## Rattus norvegicus Cytosolic arginine sensor for mTORC1 subunit 2 (Castor2)

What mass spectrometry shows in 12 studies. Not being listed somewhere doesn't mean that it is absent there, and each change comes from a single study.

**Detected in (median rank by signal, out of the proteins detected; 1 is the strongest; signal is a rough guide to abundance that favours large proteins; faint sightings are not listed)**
- PC12 cells | rank 1600 of 3900 (1 study)
- INS-1E cells | rank 2800 of 10000 (1 study)
- frontal cortex | rank 3100 of 6700 (1 study)
- INS-1 cells | rank 2600 of 4600 (1 study)
- spinal cord | rank 3600 of 6700 (2 studies, 2900 to 4300)
- medial amygdala | rank 3000 of 4500 (1 study)
- neurointermediate lobe of pituitary | rank 3700 of 6800 (1 study)
- cultured neuronal cells | rank 3700 of 6300 (1 study)
- hippocampus | rank 4400 of 8000 (3 studies, 3300 to 4900)

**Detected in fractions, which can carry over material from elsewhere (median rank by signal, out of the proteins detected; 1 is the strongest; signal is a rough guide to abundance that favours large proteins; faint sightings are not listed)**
- INS-1E cells, cytoplasm | rank 1300 of 6800 (1 study)

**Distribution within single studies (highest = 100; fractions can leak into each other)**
- fractions of INS-1E cells: cytoplasm 100, whole 30, membranes 2, nucleus 2

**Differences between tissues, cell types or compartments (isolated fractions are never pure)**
- Rattus norvegicus INS-1E cells | cytoplasm vs total lysate | 2.3-fold higher (n=3)
- Rattus norvegicus INS-1E cells | membrane fraction vs total lysate | 21-fold lower (n=3)
- Rattus norvegicus INS-1E cells | nucleus vs total lysate | 18-fold lower (n=3)